PKNOX1 Homeobox protein PKNOX1 in Homo sapiens

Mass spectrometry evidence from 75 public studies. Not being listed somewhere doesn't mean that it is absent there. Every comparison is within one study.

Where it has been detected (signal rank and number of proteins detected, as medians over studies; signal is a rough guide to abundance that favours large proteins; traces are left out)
pancreatic cancer cells | no. 1400 of 6300 (1 study)
cortical organoids | no. 2100 of 6100 (1 study)
iPSC-derived podocytes | no. 2400 of 3400 (1 study)
T2 cells | no. 3100 of 4700 (1 study)
SW480 cells | no. 4400 of 8500 (2 studies, 4000 to 4700)
dermal fibroblasts | no. 3700 of 5900 (1 study)
MCF10A cells | no. 3900 of 6300 (1 study)
2-cell embryo | no. 3900 of 6100 (1 study)
iPSC-derived cardiomyocytes | no. 5300 of 11000 (1 study)
SH-SY5Y cells | no. 4500 of 7500 (2 studies, 3500 to 5400)
prostate cancer cells | no. 5100 of 9600 (1 study)
LM2 cells | no. 4400 of 7100 (1 study)
MDA-MB-231 cells | no. 4700 of 7900 (2 studies, 2900 to 6500)
SW620 cells | no. 4700 of 7900 (1 study)
HEK293 cells | no. 4900 of 8200 (8 studies, middle half 4700 to 5300)
OPM-2 cells | no. 5000 of 8100 (1 study)
NB1 cells | no. 4500 of 6700 (1 study)
HEK293T cells | no. 5000 of 8100 (7 studies, 2700 to 6300)
induced pluripotent stem cells | no. 5300 of 8700 (2 studies, 4800 to 5800)
HAP1 cells | no. 5300 of 8600 (3 studies, 4200 to 6600)
LP-1 cells | no. 5200 of 8100 (1 study)
neural stem cells | no. 5300 of 8400 (2 studies, 4300 to 6300)
HMC3 cells | no. 5300 of 8100 (2 studies, 5100 to 5500)
HEK293 Flp-In cells | no. 5500 of 8400 (1 study)
LS180 cells | no. 6200 of 11000 (1 study)
MEL202 R625G-DEG cells | no. 5300 of 7900 (1 study)
T-REx-293 cells | no. 5800 of 8900 (1 study)
Merkel cell carcinoma xenograft tumor (Homo sapiens with Mus musculus) | no. 6300 of 11000 (1 study)
HCT116 cells | no. 6000 of 9600 (2 studies, 5800 to 6200)
PANC-1 cells | no. 5700 of 8400 (1 study)
1321N1 cells | no. 6700 of 11000 (1 study)
SNU-C5 cells (Homo sapiens with Escherichia coli) | no. 6100 of 9100 (1 study)
Huh7 cells | no. 7000 of 11000 (1 study)
MDA-MB-468 cells | no. 7100 of 11000 (1 study)
SK-MEL-28 cells | no. 7500 of 11000 (1 study)

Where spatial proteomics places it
nucleus | NCI-H1568 cells, NCI-H1975 cells, NCI-H2009 cells, NCI-H727 cells, HEK293 cells
nucleosol | HCC827 cells, MCF7 cells, NCI-H322 cells

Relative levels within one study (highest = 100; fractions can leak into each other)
bone cancer cell lines 100, haematopoietic and lymphoid cancer cell lines 88, esophagus cancer cell lines 72, urinary tract cancer cells 72, down to biliary tract cancer cell lines 29
fractions of neural stem cells: nucleus 100, whole 30, cytosol 18

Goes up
human HEK293T cells; chronic heat stress 39 °C for 1 day vs 37 °C, wild type: 1.9-fold (n=3)
human HEK293T cells; chronic heat stress 39 °C for 4 days vs 37 °C, wild type: 2-fold (n=3)
human HEK293T cells; chronic heat stress 39 °C for 4 days vs 37 °C, Hsp90β knockout: 2.9-fold (n=3)
human induced pluripotent stem cells 201B7 vs human dermal fibroblasts HDF1388 in culture; iPSC 201B7 vs parental dermal fibroblasts: quantified only in iPSC (n=3)
human iPSC-derived cardiomyocytes; day 60 vs day 5 of maturation, wild type: quantified only in WT day 60 flat (n=3)
early-stage non-small cell lung cancer tumours; large cell neuroendocrine carcinoma vs adenocarcinoma: 1.5-fold (n=10)
human pluripotent stem cells differentiating into cerebral organoids; 4 days vs 0 min of differentiation: 1.5-fold (n=4)
human pluripotent stem cells differentiating into cerebral organoids; 8 days vs 0 min of differentiation: 1.4-fold (n=4)

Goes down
human A375 melanoma cells; gemcitabine (20 nM, 24 h) vs untreated: 1.7-fold (n=3)
human CHLA-10 Ewing sarcoma cells with doxycycline-inducible EWSR1-FLI1 shRNA; doxycycline-induced EWSR1-FLI1 knockdown vs untreated: 1.5-fold (n=3)
embryoid bodies differentiated from human HS980 embryonic stem cells vs human HS980 embryonic stem cells; embryoid body differentiation vs undifferentiated stem cells: 1.5-fold (n=3)
patient-derived GNS166 glioma stem cells cultured as adherent neural stem cell cultures; 5 µM FRB44 vs untreated: 1.8-fold (n=4)
patient-derived GNS166 glioma stem cells cultured as adherent neural stem cell cultures; 5 µM FRB56 vs untreated: 1.9-fold (n=4)
human HCC827 lung adenocarcinoma cells; gefitinib-resistant HCC827/GR vs parental HCC827: quantified only in HCC827 parental (n=3)
H9 human embryonic stem cells differentiating into induced neurons by NGN2 induction; day 8 vs day 0 of neuronal differentiation: 1.7-fold (n=2)
H9 human embryonic stem cells differentiating into induced neurons by NGN2 induction; day 10 vs day 0 of neuronal differentiation: 2.1-fold (n=2)
H9 human embryonic stem cells differentiating into induced neurons by NGN2 induction; day 12 vs day 0 of neuronal differentiation: 1.3-fold (n=2)
human iPSC-derived cells carrying doxycycline-inducible NGN2, cultured feeder-free; day 7 of neuronal induction vs undifferentiated iPSCs: 2.5-fold (n=3)
human iPSC-derived cells carrying doxycycline-inducible NGN2, cultured feeder-free; day 14 of neuronal induction vs undifferentiated iPSCs: 2.9-fold (n=3)
human induced pluripotent stem cells differentiated into keratinocytes in culture; day 17 of differentiation vs day 0: 1.6-fold (n=5)
human KOLF2.1J iPSCs differentiated into neurons in culture; day 3 of neuronal differentiation vs undifferentiated iPSCs: 2.7-fold (n=5)
human KOLF2.1J iPSCs differentiated into neurons in culture; day 7 of neuronal differentiation vs undifferentiated iPSCs: quantified only in day 0 (n=5)
human KOLF2.1J iPSCs differentiated into neurons in culture; day 10 of neuronal differentiation vs undifferentiated iPSCs: quantified only in day 0 (n=5)
human KOLF2.1J iPSCs differentiated into neurons in culture; day 14 of neuronal differentiation vs undifferentiated iPSCs: quantified only in day 0 (n=5)
human KOLF2.1J iPSCs differentiated into neurons in culture; day 21 of neuronal differentiation vs undifferentiated iPSCs: quantified only in day 0 (n=5)
human Ff-I01 iPSCs differentiated into hepatocyte-like cells in 2D culture; day 11 of differentiation vs day 0 iPSCs: 1.5-fold (n=3)
human Ff-I01 iPSCs differentiated into hepatocyte-like cells in 2D culture; day 13 of differentiation vs day 0 iPSCs: 2.4-fold (n=3)
human Ff-I01 iPSCs differentiated into hepatocyte-like cells in 2D culture; day 17 of differentiation vs day 0 iPSCs: 4-fold (n=2)
human Ff-I01 iPSCs differentiated into hepatocyte-like cells in 2D culture; day 21 of differentiation vs day 0 iPSCs: 4.4-fold (n=3)
human LNCaP cells grown in charcoal-stripped serum medium; 10 nM R1881 vs ethanol vehicle: 1.6-fold (n=3)
human PANC-1 pancreatic cancer cells; RMC-7977 (168 h) vs DMSO: 1.8-fold (n=3)
human ReNcell neural stem cells differentiated into neurons; day 18 vs day 0 of neuronal induction, 2D culture: 1.6-fold (n=2)
human SK-N-BE2 neuroblastoma cells expressing Cas9; MPP8 knockout vs non-targeting control: quantified only in NTC control (n=3)
tissue-engineered human veins; reconditioning with whole blood vs decellularized: 1.8-fold (n=15)

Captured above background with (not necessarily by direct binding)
biotinylated DNA pull-downs from nuclear extracts of human glioblastoma stem cells; IQGAP3 promoter region 1 DNA pull-down vs control pull-down: 6.9-fold (n=2)
pull-downs with recombinant AMP-Rlig1 from lysates of human HEK293 Rlig1-knockout cells vs pull-downs with beads alone from lysates of human HEK293 Rlig1-knockout cells; AMP-Rlig1 pull-down vs bead control, unstressed cells: quantified only in AMP-Rlig1 (n=3)
pull-downs with recombinant K57A-Rlig1 from lysates of human HEK293 Rlig1-knockout cells vs pull-downs with beads alone from lysates of human HEK293 Rlig1-knockout cells; K57A-Rlig1 pull-down vs bead control, unstressed cells: quantified only in K57A-Rlig1 (n=3)
nucleic acid affinity pull-downs from lysates of human THP-1 cells; double-stranded ISD vs single-stranded ISD DNA: quantified only in dsISD DNA (n=3)

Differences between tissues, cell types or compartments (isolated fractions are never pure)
Homo sapiens CD4+ T cells; nucleus vs cytosol, resting cells: 11-fold higher (n=3)
human neural stem cells; nucleus vs whole cell input: 3.3-fold higher (n=4)
human neural stem cells; nucleus vs cytosol: 5.5-fold higher (n=4)